**PURB, Purine rich element binding protein B, Felis catus [A0A2I2U5T1]**

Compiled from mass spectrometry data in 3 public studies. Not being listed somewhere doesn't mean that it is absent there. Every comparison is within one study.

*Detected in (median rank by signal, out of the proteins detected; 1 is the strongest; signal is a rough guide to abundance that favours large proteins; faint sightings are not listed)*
- skeletal muscle — #430 of 2100 (1 study)
- renal medulla — #1300 of 2400 (1 study)
- oocytes — #2200 of 3200 (1 study)